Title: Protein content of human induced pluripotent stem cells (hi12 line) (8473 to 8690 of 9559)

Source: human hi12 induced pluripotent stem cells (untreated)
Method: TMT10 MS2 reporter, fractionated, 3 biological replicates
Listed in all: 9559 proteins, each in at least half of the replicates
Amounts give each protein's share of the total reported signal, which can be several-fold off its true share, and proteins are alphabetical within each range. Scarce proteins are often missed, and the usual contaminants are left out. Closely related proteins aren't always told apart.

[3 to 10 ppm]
ABTB2 (Ankyrin repeat and BTB/POZ domain-containing protein 2) [Q8N961]
ACTBL2 (Beta-actin-like protein 2) [Q562R1]
ADAM22 (Disintegrin and metalloproteinase domain-containing protein 22) [Q9P0K1]
ADGRL4 (Adhesion G protein-coupled receptor L4) [Q9HBW9]
AEN (Apoptosis-enhancing nuclease) [Q8WTP8]
ARL2BP (ADP-ribosylation factor-like protein 2-binding protein) [Q9Y2Y0]
ARMCX5 (Armadillo repeat-containing X-linked protein 5) [Q6P1M9]
ARMCX6 (Protein ARMCX6) [Q7L4S7]
AZI2 (5-azacytidine-induced protein 2) [Q9H6S1]
BBS9 (Protein PTHB1) [Q3SYG4]
BMERB1 (BMERB domain containing 1) [H3BU79]
BRF2 (Transcription factor IIIB 50 kDa subunit) [Q9HAW0]
BTG3 (Protein BTG3) [Q14201]
C2orf76 (UPF0538 protein C2orf76) [Q3KRA6]
C9orf40 (Uncharacterized protein C9orf40) [Q8IXQ3]
CA5B (Carbonic anhydrase 5B, mitochondrial) [Q9Y2D0]
CAMKK1 (Calcium/calmodulin-dependent protein kinase kinase 1) [Q8N5S9]
CCM2 (Cerebral cavernous malformations 2 protein) [Q9BSQ5]
CD99 (CD99 antigen) [P14209]
CDH5 (Cadherin-5) [P33151]
CDH6 (Cadherin-6) [P55285]
CENPL (Centromere protein L) [Q8N0S6]
CES3 (Carboxylesterase 3) [Q6UWW8]
CFAP100 (Cilia- and flagella-associated protein 100) [Q494V2]
CGRRF1 (Cell growth regulator with RING finger domain protein 1) [Q99675]
CHRNA5 (Neuronal acetylcholine receptor subunit alpha-5) [P30532]
CHST11 (Carbohydrate sulfotransferase 11) [Q9NPF2]
CLMP (CXADR-like membrane protein) [Q9H6B4]
CNTNAP1 (Contactin-associated protein 1) [P78357]
COQ4 (Ubiquinone biosynthesis protein COQ4 homolog, mitochondrial) [Q9Y3A0]
CPT1C (Palmitoyl thioesterase CPT1C) [Q8TCG5]
CRYBB1 (Beta-crystallin B1) [P53674]
CUZD1 (CUB and zona pellucida-like domain-containing protein 1) [Q86UP6]
DCAF12 (DDB1- and CUL4-associated factor 12) [Q5T6F0]
DGKH (Diacylglycerol kinase eta) [Q86XP1]
DHRS13 (Dehydrogenase/reductase SDR family member 13) [Q6UX07]
DLG2 (Disks large homolog 2) [Q15700]
DMKN (Dermokine) [Q6E0U4]
DOCK9 (Dedicator of cytokinesis 9) [H0Y572]
DPH3 (Diphthamide biosynthesis protein 3) [Q96FX2]
DZIP1 (Cilium assembly protein DZIP1) [Q86YF9]
E2F6 (Transcription factor E2F6) [O75461]
EDEM2 (ER degradation-enhancing alpha-mannosidase-like protein 2) [Q9BV94]
EFHC1 (EF-hand domain-containing protein 1) [Q5JVL4]
EFR3B (Protein EFR3 homolog B) [Q9Y2G0]
EFS (Embryonal Fyn-associated substrate) [O43281]
EIF4EBP2 (Eukaryotic translation initiation factor 4E-binding protein 2) [Q13542]
ELK1/ELK3 (ETS domain-containing protein Elk-1) [P19419]
F10 (Coagulation factor X) [P00742]
FAIM (Fas apoptotic inhibitory molecule 1) [Q9NVQ4]
FAM110A (Protein FAM110A) [Q9BQ89]
FAM13A (Protein FAM13A) [O94988]
FBXO33 (F-box only protein 33) [Q7Z6M2]
FOXM1 (Forkhead box protein M1) [Q08050]
FRS2 (Fibroblast growth factor receptor substrate 2) [Q8WU20]
GALNT11 (Polypeptide N-acetylgalactosaminyltransferase 11) [Q8NCW6]
GBP2 (Guanylate-binding protein 2) [P32456]
GFRA1 (GDNF family receptor alpha-1) [P56159]
GPATCH3 (G patch domain-containing protein 3) [Q96I76]
GTPBP3 (5-taurinomethyluridine-[tRNA] synthase subunit GTPB3, mitochondrial) [Q969Y2]
HBP1 (HMG box-containing protein 1) [O60381]
HCN4 (Potassium/sodium hyperpolarization-activated cyclic nucleotide-gated channel 4) [Q9Y3Q4]
HECW1 (E3 ubiquitin-protein ligase HECW1) [Q76N89]
HEG1 (Protein HEG homolog 1) [Q9ULI3]
HES1 (Transcription factor HES-1) [Q14469]
HIVEP1 (Zinc finger protein 40) [P15822]
HOMEZ (Homeobox and leucine zipper protein Homez) [Q8IX15]
HSD17B8 ((3R)-3-hydroxyacyl-CoA dehydrogenase) [Q92506]
IGLL5/IGLC1 (Immunoglobulin lambda-like polypeptide 5) [B9A064]
ITGA9 (Integrin alpha-9) [Q13797]
ITPKB (Inositol-trisphosphate 3-kinase B) [P27987]
JAGN1 (Protein jagunal homolog 1) [Q8N5M9]
JPH2 (Junctophilin-2) [Q9BR39]
KCNK5 (Potassium channel subfamily K member 5) [O95279]
KIAA0513 (Uncharacterized protein KIAA0513) [O60268]
KLHL22 (Kelch-like protein 22) [Q53GT1]
KLHL23 (Kelch-like protein 23) [Q8NBE8]
KLHL24 (Kelch-like protein 24) [Q6TFL4]
KLHL42 (Kelch-like protein 42) [Q9P2K6]
KRCC1 (Lysine-rich coiled-coil protein 1) [Q9NPI7]
LGR4 (Leucine-rich repeat-containing G-protein coupled receptor 4) [Q9BXB1]
LIAT1 (Protein LIAT1) [Q6ZQX7]
LPL (Lipoprotein lipase) [P06858]
LRP10 (Low-density lipoprotein receptor-related protein 10) [Q7Z4F1]
LRRC28 (Leucine-rich repeat-containing protein 28) [Q86X40]
LRRC8C (Volume-regulated anion channel subunit LRRC8C) [Q8TDW0]
LSM11 (U7 snRNA-associated Sm-like protein LSm11) [P83369]
LUM (Lumican) [P51884]
LYSET (Lysosomal enzyme trafficking factor) [Q8N6I4]
MAGEE1 (Melanoma-associated antigen E1) [Q9HCI5]
MAGEL2 (MAGE-like protein 2) [Q9UJ55]
MELTF (Melanotransferrin) [P08582]
MEX3B (RNA-binding protein MEX3B) [Q6ZN04]
MFSD9 (Major facilitator superfamily domain-containing protein 9) [Q8NBP5]
MICA (MHC class I polypeptide-related sequence A) [Q29983]
MICAL2 ([F-actin]-monooxygenase MICAL2) [O94851]
MMADHC (Cobalamin trafficking protein CblD) [Q9H3L0]
MMP16 (Matrix metalloproteinase-16) [P51512]
MPV17L2 (Mpv17-like protein 2) [Q567V2]
MRGPRF (Mas-related G-protein coupled receptor member F) [Q96AM1]
MSANTD4 (Myb/SANT-like DNA-binding domain-containing protein 4) [Q8NCY6]
MSRB1 (Methionine-R-sulfoxide reductase B1) [Q9NZV6]
MSX2 (Homeobox protein MSX-2) [P35548]
MTCL3 (Microtubule cross-linking factor 3) [Q5TF21]
MYF6 (Myogenic factor 6) [P23409]
NAP1L2 (Nucleosome assembly protein 1-like 2) [Q9ULW6]
NAV3 (Neuron navigator 3) [Q8IVL0]
NELL2 (Protein kinase C-binding protein NELL2) [Q99435]
NFATC1 (Nuclear factor of activated T-cells, cytoplasmic 1) [O95644]
NR2C2AP (Nuclear receptor 2C2-associated protein) [Q86WQ0]
NUAK1 (NUAK family SNF1-like kinase 1) [O60285]
ODF2 (Outer dense fiber protein 2) [Q5BJF6]
PABPC4L (Polyadenylate-binding protein 4-like) [P0CB38]
PAQR3 (Progestin and adipoQ receptor family member 3) [Q6TCH7]
PARD6G (Partitioning defective 6 homolog gamma) [Q9BYG4]
PBX3 (Pre-B-cell leukemia transcription factor 3) [P40426]
PCDHA11 (Protocadherin alpha-11) [Q9Y5I1]
PCDHA4 (Protocadherin alpha-4) [Q9UN74]
PCGF1 (Polycomb group RING finger protein 1) [Q9BSM1]
PER1 (Period circadian protein homolog 1) [O15534]
PHACTR1 (Phosphatase and actin regulator 1) [Q9C0D0]
PHLDA2 (Pleckstrin homology-like domain family A member 2) [Q53GA4]
PHYHD1 (Phytanoyl-CoA dioxygenase domain-containing protein 1) [Q5SRE7]
PHYHIPL (Phytanoyl-CoA hydroxylase-interacting protein-like) [Q96FC7]
PNKD (Probable thioesterase PNKD) [Q8N490]
POC1B (POC1 centriolar protein homolog B) [Q8TC44]
POMT1 (Protein O-mannosyl-transferase 1) [Q9Y6A1]
POMT2 (Protein O-mannosyl-transferase 2) [Q9UKY4]
PPDPF (Pancreatic progenitor cell differentiation and proliferation factor) [Q9H3Y8]
PPP2R4 (Serine/threonine-protein phosphatase 2A activator) [A6PVN8]
PPP2R5B (Serine/threonine-protein phosphatase 2A 56 kDa regulatory subunit beta isoform) [Q15173]
PRDM5 (PR domain zinc finger protein 5) [Q9NQX1]
PRKG1 (cGMP-dependent protein kinase 1) [Q13976]
PRPH (Peripherin) [P41219]
PRR15 (Proline-rich protein 15) [Q8IV56]
PRXL2C (Peroxiredoxin-like 2C) [Q7RTV5]
PSMB10 (Proteasome subunit beta type-10) [P40306]
PTPN21 (Tyrosine-protein phosphatase non-receptor type 21) [Q16825]
RASA4/RASA4B (Ras GTPase-activating protein 4) [O43374]
RBP7 (Retinoid-binding protein 7) [Q96R05]
RECK (Reversion-inducing cysteine-rich protein with Kazal motifs) [O95980]
RHBDD2 (Rhomboid domain-containing protein 2) [Q6NTF9]
RNF26 (E3 ubiquitin-protein ligase RNF26) [Q9BY78]
RNLS (Renalase) [Q5VYX0]
RPS6KA2 (Ribosomal protein S6 kinase alpha-2) [Q15349]
RUSC1 (AP-4 complex accessory subunit RUSC1) [Q9BVN2]
S100A16 (Protein S100-A16) [Q96FQ6]
SCARF2 (Scavenger receptor class F member 2) [Q96GP6]
SELENOI (Ethanolaminephosphotransferase 1) [Q9C0D9]
SERINC3 (Serine incorporator 3) [Q13530]
SERPINB5 (Serpin B5) [P36952]
SH2B2 (SH2B adapter protein 2) [O14492]
SHANK3 (SH3 and multiple ankyrin repeat domains protein 3) [Q9BYB0]
SHISA2 (Protein shisa-2 homolog) [Q6UWI4]
SIDT2 (SID1 transmembrane family member 2) [Q8NBJ9]
SIX5 (Homeobox protein SIX5) [Q8N196]
SLC16A7 (Monocarboxylate transporter 2) [O60669]
SLC25A16 (Solute carrier family 25 member 16) [P16260]
SLC25A38 (Mitochondrial glycine transporter) [Q96DW6]
SLC30A6 (Zinc transporter 6) [Q6NXT4]
SLC37A1 (Glucose-6-phosphate exchanger SLC37A1) [P57057]
SLC49A4 (Solute carrier family 49 member 4) [Q96SL1]
SLIT2 (Slit homolog 2 protein) [O94813]
SLITRK4 (SLIT and NTRK-like protein 4) [Q8IW52]
SNCAIP (Synphilin-1) [Q9Y6H5]
SNTA1 (Alpha-1-syntrophin) [Q13424]
SPIN2B/SPIN2A (Spindlin-2B) [Q9BPZ2]
SRSF8 (Serine/arginine-rich splicing factor 8) [Q9BRL6]
SS18L1 (Calcium-responsive transactivator) [O75177]
STARD13 (StAR-related lipid transfer protein 13) [Q9Y3M8]
SULT1C2 (Sulfotransferase 1C2) [O00338]
SVIP/CCDC194 (Small VCP/p97-interacting protein) [Q8NHG7]
SYT14 (Synaptotagmin 14) [A0A1B0GTZ1]
TAPT1 (Transmembrane anterior posterior transformation protein 1 homolog) [Q6NXT6]
TCEAL7 (Transcription elongation factor A protein-like 7) [Q9BRU2]
TEX9 (Testis-expressed protein 9) [Q8N6V9]
TFAP2A (Transcription factor AP-2-alpha) [P05549]
THBS3 (Thrombospondin-3) [P49746]
TLCD3A (TLC domain-containing protein 3A) [Q8TBR7]
TNFRSF12A (Tumor necrosis factor receptor superfamily member 12A) [Q9NP84]
TOB2 (Protein Tob2) [Q14106]
TPM1 [H0YNC7]
TPST1 (Protein-tyrosine sulfotransferase 1) [O60507]
TRAPPC6A (Trafficking protein particle complex subunit 6A) [O75865]
TRIM6 (Tripartite motif-containing protein 6) [Q9C030]
TRIM68 (E3 ubiquitin-protein ligase TRIM68) [Q6AZZ1]
TRIM72 (Tripartite motif-containing protein 72) [Q6ZMU5]
TRMT44 (Probable tRNA (uracil-O(2)-)-methyltransferase) [Q8IYL2]
TSPAN14 (Tetraspanin-14) [Q8NG11]
TSPO (Translocator protein) [P30536]
TTYH1 (Protein tweety homolog 1) [Q9H313]
TUBB1 (Tubulin beta-1 chain) [Q9H4B7]
TUSC2 (Tumor suppressor candidate 2) [O75896]
UGGT2 (UDP-glucose:glycoprotein glucosyltransferase 2) [Q9NYU1]
UQCC4 (Ubiquinol-cytochrome c reductase complex assembly factor 4) [Q4G0I0]
USP20 (Ubiquitin carboxyl-terminal hydrolase 20) [Q9Y2K6]
USP45 (Ubiquitin carboxyl-terminal hydrolase 45) [Q70EL2]
UVSSA (UV-stimulated scaffold protein A) [Q2YD98]
WDR87 (WD repeat-containing protein 87) [Q6ZQQ6]
ZBTB26 (Zinc finger and BTB domain-containing protein 26) [Q9HCK0]
ZBTB34 (Zinc finger and BTB domain-containing protein 34) [Q8NCN2]
ZDHHC2 (Palmitoyltransferase ZDHHC2) [Q9UIJ5]
ZFP14 (Zinc finger protein 14 homolog) [Q9HCL3]
ZFP37 (Zinc finger protein 37 homolog) [Q9Y6Q3]
ZFP42 (Zinc finger protein 42 homolog) [Q96MM3]
ZFYVE27 (Protrudin) [Q5T4F4]
ZNF101 (Zinc finger protein 101) [Q8IZC7]
ZNF227 (Zinc finger protein 227) [Q86WZ6]
ZNF260 (Zinc finger protein 260) [Q3ZCT1]
ZNF362 (Zinc finger protein 362) [Q5T0B9]
ZNF385A (Zinc finger protein 385A) [Q96PM9]
ZNF432 (Zinc finger protein 432) [O94892]
ZNF506 (Zinc finger protein 506) [Q5JVG8]
ZNF511 (Zinc finger protein 511) [Q8NB15]
ZNF600 (Zinc finger protein 600) [Q6ZNG1]
ZNF624 (Zinc finger protein 624) [Q9P2J8]
ZNF888 (Zinc finger protein 888) [P0CJ79]
ZSCAN16 (Zinc finger and SCAN domain-containing protein 16) [Q9H4T2]